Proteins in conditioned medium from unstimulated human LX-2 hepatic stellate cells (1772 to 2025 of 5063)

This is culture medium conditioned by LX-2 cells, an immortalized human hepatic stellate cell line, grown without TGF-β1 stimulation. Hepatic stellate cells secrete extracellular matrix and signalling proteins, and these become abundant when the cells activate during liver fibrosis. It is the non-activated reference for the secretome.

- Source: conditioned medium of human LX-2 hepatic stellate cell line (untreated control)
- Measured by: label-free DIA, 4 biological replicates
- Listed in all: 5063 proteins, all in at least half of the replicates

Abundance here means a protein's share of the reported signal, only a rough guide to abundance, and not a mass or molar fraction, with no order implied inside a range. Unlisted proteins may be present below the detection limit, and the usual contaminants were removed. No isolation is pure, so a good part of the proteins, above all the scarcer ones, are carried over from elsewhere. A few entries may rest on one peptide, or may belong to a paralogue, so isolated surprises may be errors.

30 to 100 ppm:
ABCF1 (ATP-binding cassette sub-family F member 1) [Q8NE71]; ABHD14A (Protein ABHD14A) [Q9BUJ0]; ACACA (Acetyl-CoA carboxylase 1) [Q13085]; ACAP2 (Arf-GAP with coiled-coil, ANK repeat and PH domain-containing protein 2) [Q15057]; ACP5 (Tartrate-resistant acid phosphatase type 5) [P13686]; ACTG1 (Isoform of P63261, Actin, cytoplasmic 2) [K7EM38]; ADAM17 (Disintegrin and metalloproteinase domain-containing protein 17) [P78536]; ADAM19 (Disintegrin and metalloproteinase domain-containing protein 19) [Q9H013]; ADRM1 (Proteasomal ubiquitin receptor ADRM1) [Q16186]; AFDN (Afadin) [P55196]; AGA (N(4)-(beta-N-acetylglucosaminyl)-L-asparaginase) [P20933]; AHCYL1 (S-adenosylhomocysteine hydrolase-like protein 1) [O43865]; AIFM1 (Apoptosis-inducing factor 1, mitochondrial) [O95831]; AIMP2 (Aminoacyl tRNA synthase complex-interacting multifunctional protein 2) [Q13155]; AK3 (GTP:AMP phosphotransferase AK3, mitochondrial) [Q9UIJ7]; ALDH16A1 (Aldehyde dehydrogenase family 16 member A1) [Q8IZ83]; AMPD2 (AMP deaminase 2) [Q01433]; AP2A2 (AP-2 complex subunit alpha-2) [O94973]; AP3B1 (AP-3 complex subunit beta-1) [O00203]; APRT (Adenine phosphoribosyltransferase) [P07741]; ARG2 (Arginase-2, mitochondrial) [P78540]; ARSA (Arylsulfatase A) [P15289]; ATG3 (Ubiquitin-like-conjugating enzyme ATG3) [Q9NT62]; ATL3 (Atlastin-3) [Q6DD88].
ATP1B3 (Sodium/potassium-transporting ATPase subunit beta-3) [P54709]; ATP2B1 (Plasma membrane calcium-transporting ATPase 1) [P20020]; ATP6V1E1 (V-type proton ATPase subunit E 1) [P36543]; ATP6V1F (V-type proton ATPase subunit F) [Q16864]; ATXN10 (Ataxin-10) [Q9UBB4]; BABAM1 (BRISC and BRCA1-A complex member 1) [Q9NWV8]; BAG6 (Large proline-rich protein BAG6) [P46379]; BCAS2 (Pre-mRNA-splicing factor SPF27) [O75934]; BCLAF1 (Bcl-2-associated transcription factor 1) [Q9NYF8]; BLVRB (Flavin reductase (NADPH)) [P30043]; BPGM (Bisphosphoglycerate mutase) [P07738]; BRK1 (Protein BRICK1) [Q8WUW1]; C11orf54 (Ester hydrolase C11orf54) [Q9H0W9]; C11orf68 (UPF0696 protein C11orf68) [Q9H3H3]; C11orf74 (Isoform of Q86VG3, Protein C11orf74) [B4DYW4]; CALB2 (Calretinin) [P22676]; CANX (Calnexin) [P27824]; CBFB (Core-binding factor subunit beta) [Q13951]; CCAR1 (Cell division cycle and apoptosis regulator protein 1) [Q8IX12]; CCDC25 (Coiled-coil domain-containing protein 25) [Q86WR0]; CDC42EP4 (Cdc42 effector protein 4) [Q9H3Q1]; CDK6 (Cyclin-dependent kinase 6) [Q00534]; CDKN2AIPNL (CDKN2AIP N-terminal-like protein) [Q96HQ2]; CDKN2C (Cyclin-dependent kinase 4 inhibitor C) [P42773].
CFAP20 (Cilia- and flagella-associated protein 20) [Q9Y6A4]; CFI (Complement factor I) [P05156]; CHCHD4 (Mitochondrial intermembrane space import and assembly protein 40) [Q8N4Q1]; CHLSN (Protein cholesin) [Q9BRJ6]; CHMP1B (Charged multivesicular body protein 1b) [Q7LBR1]; CHST11 (Carbohydrate sulfotransferase 11) [Q9NPF2]; CIAO1 (Probable cytosolic iron-sulfur protein assembly protein CIAO1) [O76071]; CLIP1 (CAP-Gly domain-containing linker protein 1) [P30622]; CNOT3 (CCR4-NOT transcription complex subunit 3) [O75175]; COL8A1 (Collagen alpha-1(VIII) chain) [P27658]; COX5B (Cytochrome c oxidase subunit 5B, mitochondrial) [P10606]; CSDE1 (Cold shock domain-containing protein E1) [O75534]; CSK (Tyrosine-protein kinase CSK) [P41240]; CTPS2 (CTP synthase 2) [Q9NRF8]; CTSS (Cathepsin S) [P25774]; CUL1 (Cullin-1) [Q13616]; CUL5 (Cullin-5) [Q93034]; DAB2 (Disabled homolog 2) [P98082]; DAP (Death-associated protein 1) [P51397]; DCUN1D1 (DCN1-like protein 1) [Q96GG9]; DDOST (Dolichyl-diphosphooligosaccharide--protein glycosyltransferase 48 kDa subunit) [P39656]; DENR (Density-regulated protein) [O43583]; DHFR (Dihydrofolate reductase) [P00374]; DKC1 (H/ACA ribonucleoprotein complex subunit DKC1) [O60832].
DLGAP5 (Disks large-associated protein 5) [Q15398]; DNAJA2 (DnaJ homolog subfamily A member 2) [O60884]; DNAJB4 (DnaJ homolog subfamily B member 4) [Q9UDY4]; DNAJB6 (DnaJ homolog subfamily B member 6) [O75190]; DNAJC2 (DnaJ homolog subfamily C member 2) [Q99543]; DNPEP (Aspartyl aminopeptidase) [Q9ULA0]; ECE1 (Endothelin-converting enzyme 1) [P42892]; EIF1AX (Eukaryotic translation initiation factor 1A, X-chromosomal) [P47813]; EPHB4 (Ephrin type-B receptor 4) [P54760]; EXOSC4 (Exosome complex component RRP41) [Q9NPD3]; FAF1 (FAS-associated factor 1) [Q9UNN5]; FAHD1 (Oxaloacetate tautomerase FAHD1, mitochondrial) [Q6P587]; FAM114A2 (Protein FAM114A2) [Q9NRY5]; FBL (rRNA 2'-O-methyltransferase fibrillarin) [P22087]; FIP1L1 (Pre-mRNA 3'-end-processing factor FIP1) [Q6UN15]; FKBP5 (Peptidyl-prolyl cis-trans isomerase FKBP5) [Q13451]; FSTL3 (Follistatin-related protein 3) [O95633]; GABARAP (Gamma-aminobutyric acid receptor-associated protein) [O95166]; GAPVD1 (GTPase-activating protein and VPS9 domain-containing protein 1) [Q14C86]; GAR1 (H/ACA ribonucleoprotein complex subunit 1) [Q9NY12]; GCN1 (Stalled ribosome sensor GCN1) [Q92616]; GINS2 (DNA replication complex GINS protein PSF2) [Q9Y248]; GINS3 (DNA replication complex GINS protein PSF3) [Q9BRX5]; GLG1 (Golgi apparatus protein 1) [Q92896].
GLTP (Glycolipid transfer protein) [Q9NZD2]; GORASP2 (Golgi reassembly-stacking protein 2) [Q9H8Y8]; GPN1 (GPN-loop GTPase 1) [Q9HCN4]; GRWD1 (Glutamate-rich WD repeat-containing protein 1) [Q9BQ67]; GTF2I (General transcription factor II-I) [P78347]; H1-1 (Histone H1.1) [Q02539]; HAGH (Hydroxyacylglutathione hydrolase, mitochondrial) [Q16775]; HGS (Hepatocyte growth factor-regulated tyrosine kinase substrate) [O14964]; HIBADH (3-hydroxyisobutyrate dehydrogenase, mitochondrial) [P31937]; HIKESHI (Protein Hikeshi) [Q53FT3]; HIP1 (Huntingtin-interacting protein 1) [O00291]; HMGN2 (Non-histone chromosomal protein HMG-17) [P05204]; HMGN4 (High mobility group nucleosome-binding domain-containing protein 4) [O00479]; HPCAL1 (Hippocalcin-like protein 1) [P37235]; HSD17B4 (Peroxisomal multifunctional enzyme type 2) [P51659]; HSP90AB4P (Putative heat shock protein HSP 90-beta 4) [Q58FF6]; IFT25 (Intraflagellar transport protein 25 homolog) [Q9Y547]; IGBP1 (Immunoglobulin-binding protein 1) [P78318]; IL6ST (Interleukin-6 receptor subunit beta) [P40189]; ISG15 (Ubiquitin-like protein ISG15) [P05161]; ITGAV (Integrin alpha-V) [P06756]; ITM2B (Integral membrane protein 2B) [Q9Y287]; KCMF1 (E3 ubiquitin-protein ligase KCMF1) [Q9P0J7]; KCNAB2 (Voltage-gated potassium channel subunit beta-2) [Q13303].
KYAT3 (Kynurenine--oxoglutarate transaminase 3) [Q6YP21]; LAMB2 (Laminin subunit beta-2) [P55268]; LGMN (Legumain) [Q99538]; LPP (Lipoma-preferred partner) [Q93052]; LRIG1 (Leucine-rich repeats and immunoglobulin-like domains protein 1) [Q96JA1]; LRP1 (Prolow-density lipoprotein receptor-related protein 1) [Q07954]; LRP11 (Low-density lipoprotein receptor-related protein 11) [Q86VZ4]; LRRC8A (Volume-regulated anion channel subunit LRRC8A) [Q8IWT6]; LSM1 (U6 snRNA-associated Sm-like protein LSm1) [O15116]; LUZP1 (Leucine zipper protein 1) [Q86V48]; MACF1 (Microtubule-actin cross-linking factor 1, isoforms 1/2/3/4/5) [Q9UPN3]; MAP1A (Microtubule-associated protein 1A) [P78559]; MAP4K4 (Mitogen-activated protein kinase kinase kinase kinase 4) [O95819]; MAPRE3 (Microtubule-associated protein RP/EB family member 3) [Q9UPY8]; MARS1 (Methionine--tRNA ligase, cytoplasmic) [P56192]; MATN3 (Matrilin-3) [O15232]; MELTF (Melanotransferrin) [P08582]; MGAT5 (Alpha-1,6-mannosylglycoprotein 6-beta-N-acetylglucosaminyltransferase A) [Q09328]; MOB4 (MOB-like protein phocein) [Q9Y3A3]; MOXD1 (DBH-like monooxygenase protein 1) [Q6UVY6]; MPST (3-mercaptopyruvate sulfurtransferase) [P25325]; MTDH (Protein LYRIC) [Q86UE4]; MYO6 (Unconventional myosin-VI) [Q9UM54]; NAA20 (N-alpha-acetyltransferase 20) [P61599].
NAGLU (Alpha-N-acetylglucosaminidase) [P54802]; NAPB (Beta-soluble NSF attachment protein) [Q9H115]; NDUFAB1 (Acyl carrier protein, mitochondrial) [O14561]; NEDD4 (E3 ubiquitin-protein ligase NEDD4) [P46934]; NEO1 (Neogenin) [Q92859]; NFU1 (NFU1 iron-sulfur cluster scaffold homolog, mitochondrial) [Q9UMS0]; NOMO3/NOMO1/NOMO2 (BOS complex subunit NOMO3) [P69849]; NT5C (5'(3')-deoxyribonucleotidase, cytosolic type) [Q8TCD5]; NUP93 (Nuclear pore complex protein Nup93) [Q8N1F7]; P4HA1 (Prolyl 4-hydroxylase subunit alpha-1) [P13674]; PAK1 (Serine/threonine-protein kinase PAK 1) [Q13153]; PBK (Lymphokine-activated killer T-cell-originated protein kinase) [Q96KB5]; PDS5B (Sister chromatid cohesion protein PDS5 homolog B) [Q9NTI5]; PFKL (ATP-dependent 6-phosphofructokinase, liver type) [P17858]; PGRMC2 (Membrane-associated progesterone receptor component 2) [O15173]; PHPT1 (14 kDa phosphohistidine phosphatase) [Q9NRX4]; PITRM1 (Presequence protease, mitochondrial) [Q5JRX3]; PLA2G15 (Lysosomal phospholipase A and acyltransferase) [Q8NCC3]; PLAU (Urokinase-type plasminogen activator) [P00749]; PML (Protein PML) [P29590]; POGLUT3 (Protein O-glucosyltransferase 3) [Q7Z4H8]; POLR2A (DNA-directed RNA polymerase II subunit RPB1) [P24928]; POLR2E (DNA-directed RNA polymerases I, II, and III subunit RPABC1) [P19388]; PPM1F (Protein phosphatase 1F) [P49593].
PPP2R5C (Serine/threonine-protein phosphatase 2A 56 kDa regulatory subunit gamma isoform) [Q13362]; PPP4R3A (Serine/threonine-protein phosphatase 4 regulatory subunit 3A) [Q6IN85]; PRIM2 (DNA primase large subunit) [P49643]; PRP4K (Serine/threonine-protein kinase PRP4 homolog) [Q13523]; PRPF38B (Pre-mRNA-splicing factor 38B) [Q5VTL8]; PSMG1 (Proteasome assembly chaperone 1) [O95456]; PSMG2 (Proteasome assembly chaperone 2) [Q969U7]; PYM1 (Partner of Y14 and mago) [Q9BRP8]; RAB13 (Ras-related protein Rab-13) [P51153]; RAB21 (Ras-related protein Rab-21) [Q9UL25]; RAB34 (Ras-related protein Rab-34, isoform NARR) [P0DI83]; RACGAP1 (Rac GTPase-activating protein 1) [Q9H0H5]; RAI14 (Ankycorbin) [Q9P0K7]; RAP1GDS1 (Rap1 GTPase-GDP dissociation stimulator 1) [P52306]; RBM10 (RNA-binding protein 10) [P98175]; RBM25 (RNA-binding protein 25) [P49756]; RHOG (Rho-related GTP-binding protein RhoG) [P84095]; RNASET2 (Ribonuclease T2) [O00584]; RNMT (mRNA cap guanine-N(7) methyltransferase) [O43148]; RPIA (Ribose-5-phosphate isomerase) [P49247]; RPL32 (Large ribosomal subunit protein eL32) [P62910]; RPN1 (Dolichyl-diphosphooligosaccharide--protein glycosyltransferase subunit 1) [P04843]; RPS27L (Ribosomal protein eS27-like) [Q71UM5]; SAFB2 (Scaffold attachment factor B2) [Q14151].
SAMHD1 (Deoxynucleoside triphosphate triphosphohydrolase SAMHD1) [Q9Y3Z3]; SCFD1 (Sec1 family domain-containing protein 1) [Q8WVM8]; SEC14L2 (SEC14-like protein 2) [O76054]; SEC23IP (SEC23-interacting protein) [Q9Y6Y8]; SEC24A (Protein transport protein Sec24A) [O95486]; SEC24D (Protein transport protein Sec24D) [O94855]; SERPINB1 (Leukocyte elastase inhibitor) [P30740]; SETD7 (Histone-lysine N-methyltransferase SETD7) [Q8WTS6]; SH3GL1 (Endophilin-A2) [Q99961]; SLC39A10 (Zinc transporter ZIP10) [Q9ULF5]; SNRPC (U1 small nuclear ribonucleoprotein C) [P09234]; SNX6 (Sorting nexin-6) [Q9UNH7]; SNX9 (Sorting nexin-9) [Q9Y5X1]; SORBS3 (Vinexin) [O60504]; SRC (Proto-oncogene tyrosine-protein kinase Src) [P12931]; SRP54 (Signal recognition particle subunit SRP54) [P61011]; STAG2 (Cohesin subunit SA-2) [Q8N3U4]; STAM (Signal transducing adapter molecule 1) [Q92783]; STAT5B (Signal transducer and activator of transcription 5B) [P51692]; STMN2 (Stathmin-2) [Q93045]; SUMF2 (Inactive C-alpha-formylglycine-generating enzyme 2) [Q8NBJ7]; SUPT6H (Transcription elongation factor SPT6) [Q7KZ85]; SWAP70 (Switch-associated protein 70) [Q9UH65]; TAB1 (TGF-beta-activated kinase 1 and MAP3K7-binding protein 1) [Q15750].
TAF15 (TATA-binding protein-associated factor 2N) [Q92804]; TBCD (Tubulin-specific chaperone D) [Q9BTW9]; THOC3 (THO complex subunit 3) [Q96J01]; TIA1 (Cytotoxic granule associated RNA binding protein TIA1) [P31483]; TIMM13 (Mitochondrial import inner membrane translocase subunit Tim13) [Q9Y5L4]; TJP1 (Tight junction protein 1) [Q07157]; TLE1 (Transducin-like enhancer protein 1) [Q04724]; TMA7 (Translation machinery-associated protein 7) [Q9Y2S6]; TMEM263 (Transmembrane protein 263) [Q8WUH6]; TNFAIP6 (Tumor necrosis factor-inducible gene 6 protein) [P98066]; TOR1AIP1 (Torsin-1A-interacting protein 1) [Q5JTV8]; TP53BP1 (TP53-binding protein 1) [Q12888]; TP53I3 (Quinone oxidoreductase PIG3) [Q53FA7]; TPMT (Thiopurine S-methyltransferase) [P51580]; TPX2 (Targeting protein for Xklp2) [Q9ULW0]; TRIM33 (E3 ubiquitin-protein ligase TRIM33) [Q9UPN9]; TRIR (Telomerase RNA component interacting RNase) [Q9BQ61]; TRMT6 (tRNA (adenine(58)-N(1))-methyltransferase non-catalytic subunit TRM6) [Q9UJA5]; TSNAX (Translin-associated protein X) [Q99598]; TTC9C (Tetratricopeptide repeat protein 9C) [Q8N5M4]; TTLL12 (Tubulin--tyrosine ligase-like protein 12) [Q14166]; TXLNG (Gamma-taxilin) [Q9NUQ3]; TXNDC9 (Thioredoxin domain-containing protein 9) [O14530]; UBA6 (Ubiquitin-like modifier-activating enzyme 6) [A0AVT1].
UBAP2L (Ubiquitin-associated protein 2-like) [Q14157]; UBE2E2 (Ubiquitin-conjugating enzyme E2 E2) [Q96LR5]; UBE2G1 (Ubiquitin-conjugating enzyme E2 G1) [P62253]; UBE2H (Ubiquitin-conjugating enzyme E2 H) [P62256]; UBLCP1 (Ubiquitin-like domain-containing CTD phosphatase 1) [Q8WVY7]; UBQLN2 (Ubiquilin-2) [Q9UHD9]; UPF1 (Regulator of nonsense transcripts 1) [Q92900]; VPS45 (Vacuolar protein sorting-associated protein 45) [Q9NRW7]; WDR5 (WD repeat-containing protein 5) [P61964]; WDR70 (WD repeat-containing protein 70) [Q9NW82]; XRCC1 (DNA repair protein XRCC1) [P18887]; YES1 (Tyrosine-protein kinase Yes) [P07947]; ZNF622 (Cytoplasmic 60S subunit biogenesis factor ZNF622) [Q969S3]; ZNF706 (Zinc finger protein 706) [Q9Y5V0].